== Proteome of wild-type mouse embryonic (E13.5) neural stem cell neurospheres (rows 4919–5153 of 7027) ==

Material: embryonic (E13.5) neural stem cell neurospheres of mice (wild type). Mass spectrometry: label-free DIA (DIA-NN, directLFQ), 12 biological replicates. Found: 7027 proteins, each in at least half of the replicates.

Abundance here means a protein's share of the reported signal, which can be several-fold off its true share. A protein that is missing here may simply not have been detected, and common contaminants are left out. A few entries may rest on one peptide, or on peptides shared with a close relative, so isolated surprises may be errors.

rank,symbol,accession,protein,abundance (ppm)
4919,Ppp1r12b/Ppp1r12a,Q8BG95,Protein phosphatase 1 regulatory subunit 12B,8.8
4920,Tmem168,Q91VX9,Transmembrane protein 168,8.8
4921,Cybc1,Q3TYS2,Cytochrome b-245 chaperone 1,8.7
4922,Aldh1a7,O35945,"Aldehyde dehydrogenase, cytosolic 1",8.7
4923,Ints5,Q8CHT3,Integrator complex subunit 5,8.7
4924,Suv39h2,Q9EQQ0,Histone-lysine N-methyltransferase SUV39H2,8.7
4925,Dsp,E9Q557,Desmoplakin,8.7
4926,Nfkb1,P25799,Nuclear factor NF-kappa-B p105 subunit,8.7
4927,Prr36,E9PV26,Proline rich 36,8.7
4928,Ypel5,P62700,Protein yippee-like 5,8.7
4929,Sin3b,Q62141,Paired amphipathic helix protein Sin3b,8.7
4930,Cyb5a,P56395,Cytochrome b5,8.7
4931,Ppil3,Q9D6L8,Peptidyl-prolyl cis-trans isomerase-like 3,8.7
4932,Tbc1d23,Q8K0F1,TBC1 domain family member 23,8.7
4933,Clk3,O35492,Dual specificity protein kinase CLK3,8.7
4934,Nacc2,Q9DCM7,Nucleus accumbens-associated protein 2,8.7
4935,Creg1,O88668,Protein CREG1,8.7
4936,Commd6,Q3V4B5,COMM domain-containing protein 6,8.7
4937,Yju2,Q9D6J3,Splicing factor YJU2,8.7
4938,Bles03,Q8VD62,UPF0696 protein C11orf68 homolog,8.7
4939,Nscme3l,Q99PB1,Mage-g2,8.7
4940,Lsm1,Q8VC85,U6 snRNA-associated Sm-like protein LSm1,8.7
4941,Dync2li1,Q8K0T2,Cytoplasmic dynein 2 light intermediate chain 1,8.6
4942,Cant1,Q8VCF1,Soluble calcium-activated nucleotidase 1,8.6
4943,Fbxo11,Q7TPD1,F-box only protein 11,8.6
4944,Zdhhc20,Q5Y5T1,Palmitoyltransferase ZDHHC20,8.6
4945,Dmac2,Q9D7K5,Distal membrane-arm assembly complex protein 2,8.6
4946,Baz2a,Q91YE5,Bromodomain adjacent to zinc finger domain protein 2A,8.6
4947,Crebbp,P45481,Histone lysine acetyltransferase CREBBP,8.6
4948,Dcp1a,Q91YD3,mRNA-decapping enzyme 1A,8.6
4949,Slc22a23,Q3UHH2,Solute carrier family 22 member 23,8.6
4950,Napg,Q9CWZ7,Gamma-soluble NSF attachment protein,8.6
4951,Arhgap11a,Q80Y19,Rho GTPase-activating protein 11A,8.6
4952,Ppp1r37,Q8BKR5,Protein phosphatase 1 regulatory subunit 37,8.6
4953,Wdr55,Q9CX97,WD repeat-containing protein 55,8.6
4954,Dnttip1,Q99LB0,Deoxynucleotidyltransferase terminal-interacting protein 1,8.6
4955,Fcsk,Q7TMC8,L-fucose kinase,8.6
4956,Dnph1,Q80VJ3,5-hydroxymethyl-dUMP N-hydrolase,8.6
4957,Eef2k,O08796,Eukaryotic elongation factor 2 kinase,8.6
4958,Sorcs1,Q9JLC4,VPS10 domain-containing receptor SorCS1,8.6
4959,Fbxl18,E9PYR1,F-box and leucine-rich repeat protein 18,8.6
4960,Akap10,O88845,"A-kinase anchor protein 10, mitochondrial",8.5
4961,Cacng4,Q9JJV4,Voltage-dependent calcium channel gamma-4 subunit,8.5
4962,B3galt6,Q91Z92,"Beta-1,3-galactosyltransferase 6",8.5
4963,R3hdm1,E9Q9Q2,R3H domain containing 1,8.5
4964,Rsrc1,Q9DBU6,Serine/Arginine-related protein 53,8.5
4965,Meak7,Q8K0P3,MTOR-associated protein MEAK7,8.5
4966,Slc22a17,Q9D9E0,Solute carrier family 22 member 17,8.5
4967,Clcn7,O70496,H(+)/Cl(-) exchange transporter 7,8.5
4968,Spart,Q8R1X6,Spartin,8.5
4969,Itpkb,B2RXC2,Kinase,8.5
4970,Atg9a,Q68FE2,Autophagy-related protein 9A,8.5
4971,Limd2/Lima1,Q8BGB5,LIM domain-containing protein 2,8.5
4972,Ift122,Q6NWV3,Intraflagellar transport protein 122 homolog,8.5
4973,Cmc2,Q8K199,COX assembly mitochondrial protein 2 homolog,8.5
4974,Pex13,Q9D0K1,Peroxisomal membrane protein PEX13,8.5
4975,Orc3,Q9JK30,Origin recognition complex subunit 3,8.4
4976,Hdac5,Q9Z2V6,Histone deacetylase 5,8.4
4977,Ccdc141,E9Q8Q6,Coiled-coil domain-containing protein 141,8.4
4978,Pcnt,P48725,Pericentrin,8.4
4979,Mrpl33,Q9CQP0,Large ribosomal subunit protein bL33m,8.4
4980,Alg1,Q921Q3,Chitobiosyldiphosphodolichol beta-mannosyltransferase,8.4
4981,Tmem126b,Q9D1R1,"Complex I assembly factor TMEM126B, mitochondrial",8.4
4982,Cep97,Q9CZ62,Centrosomal protein of 97 kDa,8.4
4983,Rcn3,Q8BH97,Reticulocalbin-3,8.4
4984,Ap4m1,Q9JKC7,AP-4 complex subunit mu-1,8.4
4985,Plscr3,Q9JIZ9,Phospholipid scramblase 3,8.4
4986,Dop1a,Q8BL99,Protein DOP1A,8.4
4987,Dab2,P98078,Disabled homolog 2,8.4
4988,Gprasp3,Q6PB60,G protein-coupled receptor associated sorting protein 3,8.3
4989,Pex14,Q9R0A0,Peroxisomal membrane protein PEX14,8.3
4990,Lipe,P54310,Hormone-sensitive lipase,8.3
4991,Fars2,Q99M01,"Phenylalanine--tRNA ligase, mitochondrial",8.3
4992,Unc45a,Q99KD5,Protein unc-45 homolog A,8.3
4993,Olig2,Q9EQW6,Oligodendrocyte transcription factor 2,8.3
4994,Gnb5,P62881,Guanine nucleotide-binding protein subunit beta-5,8.3
4995,Zscan21,Q07231,Zinc finger and SCAN domain-containing protein 21,8.3
4996,Yipf1,Q91VU1,Protein YIPF1,8.3
4997,Fbxl20,Q9CZV8,F-box/LRR-repeat protein 20,8.3
4998,Bahcc1,Q3UHR0,BAH and coiled-coil domain-containing protein 1,8.3
4999,Spc25,Q3UA16,Kinetochore protein Spc25,8.3
5000,Mettl17,Q3U2U7,"Ribosome assembly protein METTL17, mitochondrial",8.3
5001,Smyd3,Q9CWR2,Histone-lysine N-methyltransferase SMYD3,8.2
5002,Kcnab2,P62482,Voltage-gated potassium channel subunit beta-2,8.2
5003,Slc39a7,Q31125,Zinc transporter SLC39A7,8.2
5004,Yeats2,Q3TUF7,YEATS domain-containing protein 2,8.2
5005,Fbxo44,Q8BK26,F-box only protein 44,8.2
5006,Ier3ip1,Q9CR20,Immediate early response 3-interacting protein 1,8.2
5007,Eif2s3y,Q9Z0N2,"Eukaryotic translation initiation factor 2 subunit 3, Y-linked",8.2
5008,Pdcd2,P46718,Programmed cell death protein 2,8.2
5009,Stx8,O88983,Syntaxin-8,8.2
5010,Fgfr1/Fgfr3,P16092,Fibroblast growth factor receptor 1,8.2
5011,Sptlc2,P97363,Serine palmitoyltransferase 2,8.2
5012,Gins4,Q99LZ3,DNA replication complex GINS protein SLD5,8.2
5013,Synrg,Q5SV85,Synergin gamma,8.2
5014,Hypk,Q9CR41,Huntingtin-interacting protein K,8.2
5015,Tmem260,Q8BMD6,Protein O-mannosyl-transferase TMEM260,8.2
5016,Dvl3,Q61062,Segment polarity protein dishevelled homolog DVL-3,8.2
5017,Cfap54,Q8C6S9,Cilia- and flagella-associated protein 54,8.1
5018,Ccdc71,Q8VEG0,Coiled-coil domain-containing protein 71,8.1
5019,Gpat4,Q8K2C8,Glycerol-3-phosphate acyltransferase 4,8.1
5020,Spout1,Q3UHX9,28S rRNA (uridine-N(3))-methyltransferase,8.1
5021,Coa3,Q9D2R6,"Cytochrome c oxidase assembly factor 3 homolog, mitochondrial",8.1
5022,Tmem59,Q9QY73,Transmembrane protein 59,8.1
5023,Ctsh,P49935,Pro-cathepsin H,8.1
5024,Myo1a,O88329,Unconventional myosin-Ia,8.1
5025,Scaf4,Q7TSH6,SR-related and CTD-associated factor 4,8.1
5026,Tcf12,Q61286,Transcription factor 12,8.1
5027,Trmt44,Q9D2Q2,Probable tRNA (uracil-O(2)-)-methyltransferase,8.1
5028,Dennd11,Q3UHG7,DENN domain-containing protein 11,8.1
5029,Ldb1,P70662,LIM domain-binding protein 1,8.1
5030,Sgpp1,Q9JI99,Sphingosine-1-phosphate phosphatase 1,8.1
5031,Rbm34,Q8C5L7,RNA-binding protein 34,8
5032,Plekhf1,Q3TB82,Pleckstrin homology domain-containing family F member 1,8
5033,Cert1,Q9EQG9,Ceramide transfer protein,8
5034,Phospho1,Q8R2H9,Phosphoethanolamine/phosphocholine phosphatase,8
5035,Spata16,Q8C636,Spermatogenesis-associated protein 16,8
5036,Brd8,Q8R3B7,Bromodomain-containing protein 8,8
5037,Fam133b,Q9CVI2,Protein FAM133B,8
5038,Aen,Q9CZI9,Apoptosis-enhancing nuclease,8
5039,Faap100,A2ACJ2,Fanconi anemia core complex-associated protein 100,8
5040,Dner,Q8JZM4,Delta and Notch-like epidermal growth factor-related receptor,8
5041,Q8C3W1,Q8C3W1,Uncharacterized protein C1orf198 homolog,8
5042,Sema3a,O08665,Semaphorin-3A,8
5043,Pdp2,Q504M2,"[Pyruvate dehydrogenase [acetyl-transferring]]-phosphatase 2, mitochondrial",8
5044,Begain,Q68EF6,Brain-enriched guanylate kinase-associated protein,8
5045,Nap1l5,Q9JJF0,Nucleosome assembly protein 1-like 5,8
5046,Bcas2,Q9D287,Pre-mRNA-splicing factor SPF27,8
5047,Wars2,Q9CYK1,"Tryptophan--tRNA ligase, mitochondrial",8
5048,Plekhf2,Q91WB4,Pleckstrin homology domain-containing family F member 2,8
5049,Nptx1,Q62443,Neuronal pentraxin-1,8
5050,Rnf123,Q5XPI3,E3 ubiquitin-protein ligase RNF123,7.9
5051,Acad12,D3Z7X0,"Acyl-Coenzyme A dehydrogenase family, member 12",7.9
5052,Vamp7,P70280,Vesicle-associated membrane protein 7,7.9
5053,Ascc1,Q9D8Z1,Activating signal cointegrator 1 complex subunit 1,7.9
5054,Cdipt,Q8VDP6,CDP-diacylglycerol--inositol 3-phosphatidyltransferase,7.9
5055,Sumf1,Q8R0F3,Formylglycine-generating enzyme,7.9
5056,Ccdc167,Q9D162,Coiled-coil domain-containing protein 167,7.9
5057,Ddrgk1,Q80WW9,DDRGK domain-containing protein 1,7.9
5058,Rab3d/Rab3b,P35276,Ras-related protein Rab-3D,7.9
5059,Rdh13,Q8CEE7,Retinol dehydrogenase 13,7.9
5060,Brd1,G5E8P1,Bromodomain-containing protein 1,7.9
5061,Yipf4,Q8C407,Protein YIPF4,7.9
5062,Traf2,P39429,TNF receptor-associated factor 2,7.9
5063,Paqr8,Q80ZE5,Membrane progestin receptor beta,7.9
5064,Smad3,Q8BUN5,Mothers against decapentaplegic homolog 3,7.9
5065,Cetn3,O35648,Centrin-3,7.9
5066,Znf865,Q3U3I9,Zinc finger protein 865,7.9
5067,Slc25a40,Q8BGP6,Mitochondrial glutathione transporter SLC25A40,7.9
5068,Mphosph6,Q9D1Q1,M-phase phosphoprotein 6,7.9
5069,Ptp4a2/Ptp4a1,O70274,Protein tyrosine phosphatase type IVA 2,7.8
5070,Senp1,P59110,Sentrin-specific protease 1,7.8
5071,Brms1l,Q3U1T3,Breast cancer metastasis-suppressor 1-like protein,7.8
5072,Gpatch1,Q9DBM1,G patch domain-containing protein 1,7.8
5073,Dr1,Q91WV0,Protein Dr1,7.8
5074,Phka2,Q8BWJ3,"Phosphorylase b kinase regulatory subunit alpha, liver isoform",7.8
5075,Taf4,E9QAP7,TATA-box binding protein associated factor 4,7.8
5076,Heca,Q3V1N5,"Hdc homolog, cell cycle regulator",7.8
5077,Col11a2,Q64739,Collagen alpha-2(XI) chain,7.8
5078,Wnt5a,P22725,Protein Wnt-5a,7.8
5079,Atg5,Q99J83,Autophagy protein 5,7.8
5080,Snx14,Q8BHY8,Sorting nexin-14,7.8
5081,Slc7a6,Q8BGK6,Y+L amino acid transporter 2,7.8
5082,Lmbrd2,Q8C561,G-protein coupled receptor-associated protein LMBRD2,7.8
5083,Haus8,Q99L00,HAUS augmin-like complex subunit 8,7.8
5084,Rfx4,Q7TNK1,Transcription factor RFX4,7.8
5085,Mib2,Q8R516,E3 ubiquitin-protein ligase MIB2,7.7
5086,Adcy6,Q01341,Adenylate cyclase type 6,7.7
5087,Ppt2,O35448,Lysosomal thioesterase PPT2,7.7
5088,Mttp,O08601,Microsomal triglyceride transfer protein large subunit,7.7
5089,Scrn2,Q8VCA8,Secernin-2,7.7
5090,Znf143,O70230,Zinc finger protein 143,7.7
5091,S100a11,P50543,Protein S100-A11,7.7
5092,Ascc2,Q91WR3,Activating signal cointegrator 1 complex subunit 2,7.7
5093,Tti1,Q91V83,TELO2-interacting protein 1 homolog,7.7
5094,Ptdss2,Q9Z1X2,Phosphatidylserine synthase 2,7.7
5095,Dalrd3,Q6PJN8,DALR anticodon-binding domain-containing protein 3,7.6
5096,Rabepk,Q8VCH5,Rab9 effector protein with kelch motifs,7.6
5097,Dctd,Q8K2D6,Deoxycytidylate deaminase,7.6
5098,Mapda,Q80SY6,N6-Methyl-AMP deaminase,7.6
5099,Pvr,Q8K094,Poliovirus receptor,7.6
5100,Polr3c,Q9D483,DNA-directed RNA polymerase III subunit RPC3,7.6
5101,Fanci,Q8K368,Fanconi anemia group I protein homolog,7.6
5102,Zc3hav1,Q3UPF5,Zinc finger CCCH-type antiviral protein 1,7.6
5103,Mrtfb/Mrtfa,P59759,Myocardin-related transcription factor B,7.6
5104,Rnf113a2,Q14B01,Ring finger protein 113A2,7.6
5105,Dnajc17,Q91WT4,DnaJ homolog subfamily C member 17,7.6
5106,Hyal2,O35632,Hyaluronidase-2,7.6
5107,Phlda3,Q9WV95,Pleckstrin homology-like domain family A member 3,7.6
5108,Max,P28574,Protein max,7.6
5109,Clp1,Q99LI9,Polyribonucleotide 5'-hydroxyl-kinase Clp1,7.6
5110,Rad54l2,Q99NG0,Helicase ARIP4,7.6
5111,Cdk12/Cdk13,Q14AX6,Cyclin-dependent kinase 12,7.6
5112,Cuedc1,Q8R3V6,CUE domain-containing protein 1,7.6
5113,Cyb5r4,Q3TDX8,Cytochrome b5 reductase 4,7.6
5114,Mvb12a,Q78HU3,Multivesicular body subunit 12A,7.5
5115,Cetn2,Q9R1K9,Centrin-2,7.5
5116,Mpped2,Q9CZJ0,Metallophosphoesterase MPPED2,7.5
5117,Gsdme,Q9Z2D3,Gasdermin-E,7.5
5118,Unc119,Q9Z2R6,Protein unc-119 homolog A,7.5
5119,Or7g12,Q7TRG8,Olfactory receptor,7.5
5120,Rmc1,Q8VC42,Regulator of MON1-CCZ1 complex,7.5
5121,Syvn1,Q9DBY1,E3 ubiquitin-protein ligase synoviolin,7.5
5122,Obox8,V9GWY9,Oocyte-specific homeobox protein 8,7.5
5123,Wasf3,Q8VHI6,Actin-binding protein WASF3,7.5
5124,Pygl,Q9ET01,"Glycogen phosphorylase, liver form",7.5
5125,Atg16l1,Q8C0J2,Autophagy-related protein 16-1,7.5
5126,Mbd2,Q9Z2E1,Methyl-CpG-binding domain protein 2,7.5
5127,Cnot11,Q9CWN7,CCR4-NOT transcription complex subunit 11,7.5
5128,Scd2/Scd1,P13011,Stearoyl-CoA desaturase 2,7.5
5129,Kct2,Q8K201,Keratinocyte-associated transmembrane protein 2,7.5
5130,Iglon5,Q8HW98,IgLON family member 5,7.5
5131,Cadm1,Q8R5M8,Cell adhesion molecule 1,7.4
5132,Cyp7b1,Q60991,Cytochrome P450 7B1,7.4
5133,Spryd7,Q3TFQ1,SPRY domain-containing protein 7,7.4
5134,Washc3,Q9CR27,WASH complex subunit 3,7.4
5135,S100a10,P08207,Protein S100-A10,7.4
5136,Pimreg,Q8BFY7,Protein PIMREG,7.4
5137,Ndufb2,Q9CPU2,"NADH dehydrogenase [ubiquinone] 1 beta subcomplex subunit 2, mitochondrial",7.4
5138,Ccnd2,P30280,G1/S-specific cyclin-D2,7.4
5139,Elmod2,Q8BGF6,ELMO domain-containing protein 2,7.4
5140,Ecd,Q9CS74,Protein ecdysoneless homolog,7.4
5141,Ptprg,Q05909,Receptor-type tyrosine-protein phosphatase gamma,7.4
5142,Pcdh17,E9PXF0,Protocadherin 17,7.3
5143,QNG1,G3X8U3,Queuosine 5'-phosphate N-glycosylase/hydrolase,7.3
5144,Creld2,Q9CYA0,Protein disulfide isomerase Creld2,7.3
5145,Ttpa,Q8BWP5,Alpha-tocopherol transfer protein,7.3
5146,Akap11,E9Q777,A kinase anchor protein 11,7.3
5147,Ddx25,Q9QY15,ATP-dependent RNA helicase DDX25,7.3
5148,Antxr1,Q9CZ52,Anthrax toxin receptor 1,7.3
5149,Kiaa2013,Q91X21,Uncharacterized protein KIAA2013,7.3
5150,Tppp3,Q9CRB6,Tubulin polymerization-promoting protein family member 3,7.3
5151,Taf6l,Q8R2K4,TAF6-like RNA polymerase II p300/CBP-associated factor-associated factor 65 kDa subunit 6L,7.3
5152,Nsg1,Q62092,Neuronal vesicle trafficking-associated protein 1,7.3
5153,Prps1l1,Q8C5R8,ribose-phosphate diphosphokinase,7.3